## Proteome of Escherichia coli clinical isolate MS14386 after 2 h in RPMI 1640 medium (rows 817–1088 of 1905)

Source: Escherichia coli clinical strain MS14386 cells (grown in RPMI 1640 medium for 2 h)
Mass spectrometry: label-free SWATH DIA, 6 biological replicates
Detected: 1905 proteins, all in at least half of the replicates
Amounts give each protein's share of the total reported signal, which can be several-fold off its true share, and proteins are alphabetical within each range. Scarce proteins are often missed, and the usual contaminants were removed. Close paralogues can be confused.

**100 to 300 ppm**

| gene name | description |
| --- | --- |
| alaC | Glutamate-pyruvate aminotransferase AlaC |
| amn | AMP nucleosidase |
| baeR | Transcriptional regulatory protein BaeR |
| bcsB | Cyclic di-GMP-binding protein |
| cpxP | Periplasmic protein CpxP |
| curA | NADPH-dependent curcumin reductase |
| dadA | D-amino acid dehydrogenase |
| dapB | 4-hydroxy-tetrahydrodipicolinate reductase |
| elbB | Glyoxalase ElbB |
| fmt | Methionyl-tRNA formyltransferase |
| folC | Dihydrofolate synthase/folylpolyglutamate synthase |
| ghrA | Glyoxylate/hydroxypyruvate reductase A |
| glcG | Protein GlcG |
| hisB | Histidine biosynthesis bifunctional protein HisB |
| ihfB | Integration host factor subunit beta |
| kdsD | Arabinose 5-phosphate isomerase KdsD |
| loiP | Metalloprotease LoiP |
| mlaA | Intermembrane phospholipid transport system lipoprotein MlaA |
| modA | Molybdate-binding protein ModA |
| murF | UDP-N-acetylmuramoyl-tripeptide--D-alanyl-D-alanine ligase |
| nagD | Ribonucleotide monophosphatase NagD |
| nagZ | Beta-hexosaminidase |
| nfsB | Oxygen-insensitive NAD(P)H nitroreductase |
| nuoE | NADH-quinone oxidoreductase subunit E |
| preT | NAD-dependent dihydropyrimidine dehydrogenase subunit PreT |
| prfC | Peptide chain release factor RF3 |
| prpD | 2-methylcitrate dehydratase |
| psd | Phosphatidylserine decarboxylase proenzyme |
| rihA | Pyrimidine-specific ribonucleoside hydrolase RihA |
| roxA | Ribosomal protein uL16 3-hydroxylase |
| rsmC | Ribosomal RNA small subunit methyltransferase C |
| selB | Selenocysteine-specific elongation factor |
| solA | N-methyl-L-tryptophan oxidase |
| tdcF | Putative reactive intermediate deaminase TdcF |
| tsx | Nucleoside-specific channel-forming protein Tsx |
| yajG | Uncharacterized lipoprotein YajG |
| ybeD | UPF0250 protein YbeD |
| ybiW | Probable dehydratase YbiW |
| yceF | 7-methyl-GTP pyrophosphatase |
| ycgL | Protein YcgL |
| ydcS | Bifunctional polyhydroxybutyrate synthase / ABC transporter periplasmic binding protein |
| ydeI | Uncharacterized protein YdeI |
| yecA | Uncharacterized protein YecA |
| yejK | Nucleoid-associated protein YejK |
| yiaF | Uncharacterized protein YiaF |
| yibL | Uncharacterized protein YibL |
| zapB | Cell division protein ZapB |

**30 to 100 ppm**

| symbol | protein |
| --- | --- |
| alaA | Glutamate-pyruvate aminotransferase AlaA |
| allR | HTH-type transcriptional repressor AllR |
| aphA | Class B acid phosphatase |
| aroC | Chorismate synthase |
| aroD | 3-dehydroquinate dehydratase |
| artP | Arginine transport ATP-binding protein ArtP |
| asmA | Protein AsmA |
| asnC | Regulatory protein AsnC |
| astD | N-succinylglutamate 5-semialdehyde dehydrogenase |
| btuB | Vitamin B12 transporter BtuB |
| cheY | Chemotaxis protein CheY |
| chrR | Quinone reductase |
| cmoA | Carboxy-S-adenosyl-L-methionine synthase |
| cnoX | Chaperedoxin |
| cobB | NAD-dependent protein deacylase |
| codA | Cytosine deaminase |
| corC | Magnesium and cobalt efflux protein CorC |
| cra | Catabolite repressor/activator |
| creA | Protein CreA |
| cueO | Multicopper oxidase CueO |
| cutC | PF03932 family protein CutC |
| cydB | Cytochrome bd-I ubiquinol oxidase subunit 2 |
| cysB | HTH-type transcriptional regulator CysB |
| cysG | Siroheme synthase |
| dadX | Alanine racemase, catabolic |
| dhaK | PEP-dependent dihydroxyacetone kinase, dihydroxyacetone-binding subunit DhaK |
| dhaM | PEP-dependent dihydroxyacetone kinase, phosphoryl donor subunit DhaM |
| dsbG | Thiol:disulfide interchange protein DsbG |
| dsdA | D-serine dehydratase |
| dut | Deoxyuridine 5'-triphosphate nucleotidohydrolase |
| efeO | Iron uptake system component EfeO |
| era | GTPase Era |
| fabR | HTH-type transcriptional repressor FabR |
| fabY | Probable acyltransferase FabY |
| fadL | Long-chain fatty acid transport protein |
| fdhE | Protein FdhE |
| fdoH | Formate dehydrogenase-O iron-sulfur subunit |
| feoB | Fe(2+) transporter FeoB |
| fhuA | Ferrichrome outer membrane transporter/phage receptor |
| fic | Probable protein adenylyltransferase Fic |
| fnr | Fumarate and nitrate reduction regulatory protein |
| focA | Formate channel FocA |
| folA | Dihydrofolate reductase |
| folD | Bifunctional protein FolD |
| folE | GTP cyclohydrolase 1 |
| fpr | Flavodoxin/ferredoxin--NADP reductase |
| fre | NAD(P)H-flavin reductase |
| fruA | PTS system fructose-specific EIIB'BC component |
| ftnA | Bacterial non-heme ferritin |
| ftsE | Cell division ATP-binding protein FtsE |
| ftsN | Cell division protein FtsN |
| gfcD | Uncharacterized lipoprotein GfcD |
| glnE | Bifunctional glutamine synthetase adenylyltransferase/adenylyl-removing enzyme |
| glnG | DNA-binding transcriptional regulator NtrC |
| gloA | Lactoylglutathione lyase |
| gloB | Hydroxyacylglutathione hydrolase GloB |
| gloC | Hydroxyacylglutathione hydrolase GloC |
| glpT | Glycerol-3-phosphate transporter |
| gmk | Guanylate kinase |
| gph | Phosphoglycolate phosphatase |
| gss | Bifunctional glutathionylspermidine synthetase/amidase |
| hemE | Uroporphyrinogen decarboxylase |
| hemH | Ferrochelatase |
| hemN | Oxygen-independent coproporphyrinogen III oxidase |
| hisG | ATP phosphoribosyltransferase |
| htpX | Protease HtpX |
| hyaE | Hydrogenase-1 operon protein HyaE |
| hypB | Hydrogenase maturation factor HypB |
| iscA | Iron-binding protein IscA |
| iscU | Iron-sulfur cluster assembly scaffold protein IscU |
| ispB | Octaprenyl diphosphate synthase |
| ispH | 4-hydroxy-3-methylbut-2-enyl diphosphate reductase |
| kch | Voltage-gated potassium channel Kch |
| lamB | Maltoporin |
| ldcC | Constitutive lysine decarboxylase |
| lepB | Signal peptidase I |
| letB | Lipophilic envelope-spanning tunnel protein B |
| lexA | LexA repressor |
| lipA | Lipoyl synthase |
| lpp | Major outer membrane lipoprotein Lpp |
| lptA | Lipopolysaccharide export system protein LptA |
| ltaE | Low specificity L-threonine aldolase |
| malK | Maltose/maltodextrin import ATP-binding protein MalK |
| malQ | 4-alpha-glucanotransferase |
| mdoH | Glucans biosynthesis glucosyltransferase H |
| metE | 5-methyltetrahydropteroyltriglutamate--homocysteine methyltransferase |
| metL | Bifunctional aspartokinase/homoserine dehydrogenase 2 |
| miaA | tRNA dimethylallyltransferase |
| mnmA | tRNA-specific 2-thiouridylase MnmA |
| mnmG | tRNA uridine 5-carboxymethylaminomethyl modification enzyme MnmG |
| moaE | Molybdopterin synthase catalytic subunit |
| mrcA | Penicillin-binding protein 1A |
| msbA | ATP-dependent lipid A-core flippase |
| mscK | Mechanosensitive channel MscK |
| msrB | Peptide methionine sulfoxide reductase MsrB |
| msrC | Free methionine-R-sulfoxide reductase |
| mutS | DNA mismatch repair protein MutS |
| nadR | Trifunctional NAD biosynthesis/regulator protein NadR |
| nagC | DNA-binding transcriptional dual regulator NagC |
| nanK | N-acetylmannosamine kinase |
| nikA | Nickel-binding periplasmic protein |
| nlpE | Lipoprotein NlpE |
| nnr | Bifunctional NAD(P)H-hydrate repair enzyme Nnr |
| nrdD | Anaerobic ribonucleoside-triphosphate reductase |
| nrfA | Cytochrome c-552 |
| nudJ | Phosphatase NudJ |
| oppF | Oligopeptide transport ATP-binding protein OppF |
| orn | Oligoribonuclease |
| otsB | Trehalose-6-phosphate phosphatase |
| oxyR | DNA-binding transcriptional dual regulator OxyR |
| parE | DNA topoisomerase 4 subunit B |
| patZ | Peptidyl-lysine N-acetyltransferase PatZ |
| pdxH | Pyridoxine/pyridoxamine 5'-phosphate oxidase |
| pepE | Peptidase E |
| pflA | Pyruvate formate-lyase 1-activating enzyme |
| pheA | Bifunctional chorismate mutase/prephenate dehydratase |
| potA | Spermidine/putrescine import ATP-binding protein PotA |
| potF | Putrescine-binding periplasmic protein PotF |
| ppiA | Peptidyl-prolyl cis-trans isomerase A |
| ppnP | Pyrimidine/purine nucleoside phosphorylase |
| prmB | Ribosomal protein uL3 glutamine methyltransferase |
| proX | Glycine betaine/proline betaine-binding periplasmic protein |
| pspE | Thiosulfate sulfurtransferase PspE |
| pssA | CDP-diacylglycerol--serine O-phosphatidyltransferase PssA |
| pstB | Phosphate import ATP-binding protein PstB |
| ptsN | Nitrogen regulatory protein |
| purK | N5-carboxyaminoimidazole ribonucleotide synthase |
| purR | HTH-type transcriptional repressor PurR |
| pyrF | Orotidine 5'-phosphate decarboxylase |
| queF | NADPH-dependent 7-cyano-7-deazaguanine reductase |
| rapZ | RNase adapter protein RapZ |
| rbsK | Ribokinase |
| rclA | Probable pyridine nucleotide-disulfide oxidoreductase RclA |
| rcsF | Outer membrane lipoprotein RcsF |
| relA | GTP pyrophosphokinase |
| rhlE | ATP-dependent RNA helicase RhlE |
| ribA | GTP cyclohydrolase-2 |
| rlmJ | Ribosomal RNA large subunit methyltransferase J |
| rlmL | Ribosomal RNA large subunit methyltransferase K/L |
| rluD | Ribosomal large subunit pseudouridine synthase D |
| rof | Protein rof |
| rph | Truncated inactive ribonuclease PH |
| rsgA | Small ribosomal subunit biogenesis GTPase RsgA |
| rsuA | Ribosomal small subunit pseudouridine synthase A |
| sbmC | DNA gyrase inhibitor |
| sdaB | L-serine dehydratase 2 |
| selA | L-seryl-tRNA(Sec) selenium transferase |
| sohB | Probable protease SohB |
| sopA | Protein SopA |
| sopB | Protein SopB |
| speE | Polyamine aminopropyltransferase |
| sppA | Protease 4 |
| sufB | Iron-sulfur cluster assembly protein SufB |
| sufD | Iron-sulfur cluster assembly protein SufD |
| surE | 5'/3'-nucleotidase SurE |
| tamB | Translocation and assembly module subunit TamB |
| tesB | Acyl-CoA thioesterase 2 |
| trkA | Trk system potassium uptake protein TrkA |
| trmJ | tRNA (cytidine/uridine-2'-O-)-methyltransferase TrmJ |
| trxC | Thioredoxin 2 |
| tsaD | tRNA N6-adenosine threonylcarbamoyltransferase |
| tyrB | Aromatic-amino-acid aminotransferase |
| tyrR | HTH-type transcriptional regulatory protein TyrR |
| ubiD | 3-octaprenyl-4-hydroxybenzoate carboxy-lyase |
| ubiF | 3-demethoxyubiquinol 3-hydroxylase |
| ubiI | 2-octaprenylphenol hydroxylase |
| udk | Uridine kinase |
| uup | ATP-binding protein Uup |
| uxuB | D-mannonate oxidoreductase |
| wzzE | ECA polysaccharide chain length modulation protein |
| yafN | Antitoxin YafN |
| yagU | Inner membrane protein YagU |
| yahJ | Uncharacterized protein YahJ |
| yaiA | Uncharacterized protein YaiA |
| yajL | Protein/nucleic acid deglycase 3 |
| ybaB | Nucleoid-associated protein YbaB |
| ybfF | Esterase YbfF |
| ycbJ | Uncharacterized protein YcbJ |
| ycdY | Chaperone protein YcdY |
| yceB | Uncharacterized lipoprotein YceB |
| ycgM | Oxaloacetate tautomerase YcgM |
| yciI | Protein YciI |
| ycjY | Uncharacterized protein YcjY |
| ydcF | Protein YdcF |
| ydhR | Putative monooxygenase YdhR |
| ydiH | Uncharacterized protein YdiH |
| yeaO | Uncharacterized protein YeaO |
| yeaY | Uncharacterized lipoprotein YeaY |
| yebY | Uncharacterized protein YebY |
| yedD | Uncharacterized lipoprotein YedD |
| yedP | Mannosyl-3-phosphoglycerate phosphatase |
| yeeN | Probable transcriptional regulatory protein YeeN |
| yfaY | NMN amidohydrolase-like protein YfaY |
| yfcE | Phosphodiesterase YfcE |
| yfeY | Uncharacterized protein YfeY |
| yfgM | Ancillary SecYEG translocon subunit |
| yggN | Uncharacterized protein YggN |
| yggX | Probable Fe(2+)-trafficking protein |
| yghX | Putative hydrolase fragment YghX |
| ygiB | UPF0441 protein YgiB |
| ygiF | Inorganic triphosphatase |
| yhbS | Uncharacterized N-acetyltransferase YhbS |
| yhbW | Luciferase-like monooxygenase |
| yhfG | Uncharacterized protein YhfG |
| yhhW | Quercetin 2,3-dioxygenase |
| yhjJ | Protein YhjJ |
| yiaD | Probable lipoprotein YiaD |
| yicH | AsmA family protein YicH |
| yidA | Sugar phosphatase YidA |
| yigL | Pyridoxal phosphate phosphatase YigL |
| yihX | Alpha-D-glucose 1-phosphate phosphatase YihX |
| yjdJ | Uncharacterized protein YjdJ |
| yjeI | Uncharacterized protein YjeI |
| yjiA | Zinc chaperone YjiA |
| ymdB | O-acetyl-ADP-ribose deacetylase |
| yncE | Uncharacterized protein YncE |
| ynfF | Probable dimethyl sulfoxide reductase chain YnfF |
| yqgE | UPF0301 protein YqgE |
| yraR | Putative NAD(P)-binding protein YraR |
| yrdA | Protein YrdA |
| ysgA | Putative carboxymethylenebutenolidase |
| ytfJ | Uncharacterized protein YtfJ |
| zapA | Cell division protein ZapA |
| zipA | Cell division protein ZipA |
| zraP | Signaling pathway modulator ZraP |